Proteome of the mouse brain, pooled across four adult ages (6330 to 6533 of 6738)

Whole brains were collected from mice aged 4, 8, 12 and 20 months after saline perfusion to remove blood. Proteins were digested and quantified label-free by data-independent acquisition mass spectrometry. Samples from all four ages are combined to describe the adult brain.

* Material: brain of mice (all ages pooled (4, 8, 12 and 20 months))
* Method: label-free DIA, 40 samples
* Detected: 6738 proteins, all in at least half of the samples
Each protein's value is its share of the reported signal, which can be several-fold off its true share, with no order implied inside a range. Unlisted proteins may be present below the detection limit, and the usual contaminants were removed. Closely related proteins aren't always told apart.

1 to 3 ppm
Symbol,Description
2310022A10Rik,RIKEN cDNA 2310022A10 gene
Agt,Angiotensinogen
Akap6,A kinase (PRKA) anchor protein 6
Ano6,Anoctamin-6
Antxr1,Anthrax toxin receptor 1
Anxa1,Annexin A1
Ap4b1,AP-4 complex subunit beta-1
Aqp1,Aquaporin-1
Arhgap20,Rho GTPase-activating protein 20
Arhgap27,Rho GTPase-activating protein 27
Arhgef10l,Rho guanine nucleotide exchange factor 10-like protein
Arl6ip4,ADP-ribosylation factor-like protein 6-interacting protein 4
Asb3,Ankyrin repeat and SOCS box protein 3
Atg101,Autophagy-related protein 101
Atg14,Beclin 1-associated autophagy-related key regulator
Atg4c,Cysteine protease ATG4C
Atrnl1,Attractin-like protein 1
Birc2,Baculoviral IAP repeat-containing protein 2
Bod1l,Biorientation of chromosomes in cell division protein 1-like 1
C2cd2,C2 domain-containing protein 2
Cblb,E3 ubiquitin-protein ligase CBL-B
Cdc123,Translation initiation factor eIF2 assembly protein
Cdc27,Cell division cycle protein 27 homolog
Ceacam1,Cell adhesion molecule CEACAM1
Cemip2,Cell surface hyaluronidase
Cep131,Centrosomal protein of 131 kDa
Chd3,DNA helicase
Ciao3,Cytosolic iron-sulfur assembly component 3
Creg2,Protein CREG2
Cstf2t,Cleavage stimulation factor subunit 2 tau variant
Cttnbp2nl,CTTNBP2 N-terminal-like protein
Cux1,Homeobox protein cut-like 1
Cyp4f3/Cyp4f14,Cytochrome P450 4F3
Dapk1,Death-associated protein kinase 1
Dcaf1,DDB1- and CUL4-associated factor 1
Dchs1,Protocadherin-16
Ddr1,Epithelial discoidin domain-containing receptor 1
Dennd4c,DENN domain-containing protein 4C
Dhx38,RNA helicase
Dnajc17,DnaJ homolog subfamily C member 17
Dnajc9,DnaJ homolog subfamily C member 9
Dpf1,Zinc finger protein neuro-d4
Dph7,Diphthine methyltransferase
Drp2,Dystrophin-related protein 2
Dusp12,Dual specificity protein phosphatase 12
Dzip3,E3 ubiquitin-protein ligase DZIP3
Ecel1,Endothelin-converting enzyme-like 1
Efemp1,EGF-containing fibulin-like extracellular matrix protein 1
Ehhadh,Peroxisomal bifunctional enzyme
Eif2s3y,"Eukaryotic translation initiation factor 2 subunit 3, Y-linked"
Eml3,Echinoderm microtubule-associated protein-like 3
Eml6,Echinoderm microtubule-associated protein-like 6
Eogt,EGF domain-specific O-linked N-acetylglucosamine transferase
Esrra,Steroid hormone receptor ERR1
Exosc2,Exosome complex component RRP4
Exosc3,Exosome complex component RRP40
Fam104a,"Family with sequence similarity 104, member A"
Fam174a,Membrane protein FAM174A
Fat1,FAT atypical cadherin 1
Fbxo38,F-box only protein 38
Fbxo45,F-box/SPRY domain-containing protein 1
Fga,Fibrinogen alpha chain
Fgb,Fibrinogen beta chain
Fkbp10,Peptidyl-prolyl cis-trans isomerase FKBP10
Ganc,Neutral alpha-glucosidase C
Gatad2a,Transcriptional repressor p66 alpha
Gbp2,Guanylate-binding protein 2
Glmp,Glycosylated lysosomal membrane protein
Gm42517,Predicted gene 42517
Gpr155,Lysosomal cholesterol signaling protein
Gramd1a,Protein Aster-A
Grin2c,"Glutamate receptor ionotropic, NMDA 2C"
Gsg1l,Germ cell-specific gene 1-like protein
Gstt2,Glutathione S-transferase theta-2
Hat1,Histone acetyltransferase type B catalytic subunit
Ift122,Intraflagellar transport protein 122 homolog
Ift81,Intraflagellar transport protein 81 homolog
Ighv1-31,Immunoglobulin heavy variable 1-31
Il16,Pro-interleukin-16
Ints10,Integrator complex subunit 10
Ints5,Integrator complex subunit 5
Irf2bp2,Interferon regulatory factor 2-binding protein 2
Isg15,Ubiquitin-like protein ISG15
Itgb1bp1,Integrin beta-1-binding protein 1
Itgb3,Integrin beta-3
Itpr2,"Inositol 1,4,5-trisphosphate-gated calcium channel ITPR2"
Jmjd6,Bifunctional arginine demethylase and lysyl-hydroxylase JMJD6
Kirrel3,Kin of IRRE-like protein 3
Lamb1,Laminin subunit beta-1
Lgals8,Galectin-8
Lonp2,"Lon protease homolog 2, peroxisomal"
Lrp8,Low-density lipoprotein receptor-related protein 8
Lrrc58,Leucine-rich repeat-containing protein 58
Man2a2,Alpha-mannosidase 2x
Mapk4,Mitogen-activated protein kinase 4
Mapkap1,Target of rapamycin complex 2 subunit MAPKAP1
Mcm3ap,Germinal-center associated nuclear protein
Med14,Mediator of RNA polymerase II transcription subunit 14
Med23,Mediator of RNA polymerase II transcription subunit 23
Meis2,Homeobox protein Meis2
Mepce,7SK snRNA methylphosphate capping enzyme
Mettl1,tRNA (guanine-N(7)-)-methyltransferase
Mlip,Muscular LMNA-interacting protein
Nab2,NGFI-A-binding protein 2
Ncbp3,Nuclear cap-binding protein subunit 3
Ndn,Necdin
Nectin2,Nectin-2
Nek6,Serine/threonine-protein kinase Nek6
Nfat5,Nuclear factor of activated T-cells 5
Nfkb1,Nuclear factor NF-kappa-B p105 subunit
Nfx1,Transcriptional repressor NF-X1
Nos1ap,Carboxyl-terminal PDZ ligand of neuronal nitric oxide synthase protein
Ntpcr,Cancer-related nucleoside-triphosphatase homolog
Nudt13,"NAD(P)H pyrophosphatase NUDT13, mitochondrial"
Nup50,Nuclear pore complex protein Nup50
Paip2b,Polyadenylate-binding protein-interacting protein 2B
Pak1ip1,p21-activated protein kinase-interacting protein 1
Palm3,Paralemmin-3
Papola,Poly(A) polymerase alpha
Patl1,Protein PAT1 homolog 1
Pcdhga6,Protocadherin gamma A6
Pcyt1b,Choline-phosphate cytidylyltransferase B
Pdgfrb,Platelet-derived growth factor receptor beta
Pex1,Peroxisomal ATPase PEX1
Phf3,PHD finger protein 3
Phip,PH-interacting protein
Phyh,"Phytanoyl-CoA dioxygenase, peroxisomal"
Pid1,"PTB-containing, cubilin and LRP1-interacting protein"
Pla2g4f,Cytosolic phospholipase A2 zeta
Plat,Tissue-type plasminogen activator
Plcd4,"1-phosphatidylinositol 4,5-bisphosphate phosphodiesterase delta-4"
Plekhm2,Pleckstrin homology domain-containing family M member 2
Pm20d1,N-fatty-acyl-amino acid synthase/hydrolase PM20D1
Pml,Protein PML
Pold1,DNA polymerase delta catalytic subunit
Polr2d,DNA-directed RNA polymerase II subunit RPB4
Prkcq,Protein kinase C theta type
Prkcz,Protein kinase C zeta type
Prkg2,cGMP-dependent protein kinase 2
Prmt3,Protein arginine N-methyltransferase 3
Prr12,Proline-rich protein 12
Ptar1,Protein prenyltransferase alpha subunit repeat-containing 1
Ptgr1,Prostaglandin reductase 1
Qprt,Nicotinate-nucleotide pyrophosphorylase [carboxylating]
Qsox2,Sulfhydryl oxidase 2
Rab37,Ras-related protein Rab-37
Rbm27,RNA-binding protein 27
Rbm4,RNA-binding protein 4
Reep6,Receptor expression-enhancing protein 6
Rit1,GTP-binding protein Rit1
Rnaset2a/Rnaset2b,Ribonuclease T2-A
Rnf112,RING finger protein 112
Rnf130,E3 ubiquitin-protein ligase RNF130
Rpusd2,Pseudouridylate synthase RPUSD2
Rrm1,Ribonucleoside-diphosphate reductase large subunit
Rspry1,RING finger and SPRY domain-containing protein 1
S100a4,Protein S100-A4
Samd4b,Protein Smaug homolog 2
Saysd1,SAYSvFN domain-containing protein 1
Scaf11,SR-related CTD-associated factor 11
Serpinc1,Antithrombin-III
Sike1,Suppressor of IKBKE 1
Slain2,SLAIN motif-containing protein 2
Slc25a36,Solute carrier family 25 member 36
Slc35b1,Solute carrier family 35 member B1
Slc35e1,Solute carrier family 35 member E1
Slc38a9,Neutral amino acid transporter 9
Smg6,Telomerase-binding protein EST1A
Smim1,Small integral membrane protein 1
Stk11ip,Serine/threonine-protein kinase 11-interacting protein
Stradb,STE20-related kinase adapter protein beta
Sts,Steryl-sulfatase
Stxbp4,Syntaxin-binding protein 4
Syt9,Synaptotagmin-9
Szt2,KICSTOR complex protein SZT2
Taf10,Transcription initiation factor TFIID subunit 10
Tbc1d14,TBC1 domain family member 14
Tbl3,Transducin beta-like protein 3
Tlk2,Serine/threonine-protein kinase tousled-like 2
Tmod3,Tropomodulin-3
Tnk2,Activated CDC42 kinase 1
Tor3a,Torsin-3A
Trim16,Tripartite motif-containing protein 16
Ttll7,Tubulin polyglutamylase TTLL7
Tubgcp4,Gamma-tubulin complex component 4
Tut7,Terminal uridylyltransferase 7
Ube2g2,Ubiquitin-conjugating enzyme E2 G2
Usp20,Ubiquitin carboxyl-terminal hydrolase 20
Usp33,Ubiquitin carboxyl-terminal hydrolase 33
Usp34,Ubiquitin carboxyl-terminal hydrolase 34
Usp48,Ubiquitin carboxyl-terminal hydrolase 48
Vav3,Guanine nucleotide exchange factor VAV3
Vcpkmt,Protein N-lysine methyltransferase METTL21D
Vrk3,Serine/threonine-protein kinase VRK3
Vwc2,Brorin
Wdr70,WD repeat-containing protein 70
Xiap,E3 ubiquitin-protein ligase XIAP
Yaf2,YY1-associated factor 2
Ydjc,Carbohydrate deacetylase
Ythdf2,YTH domain-containing family protein 2
Zbtb18,Zinc finger and BTB domain-containing protein 18
Zkscan16,Zinc finger with KRAB and SCAN domains 16
Znf219,Zinc finger protein 219
Znf830,Zinc finger protein 830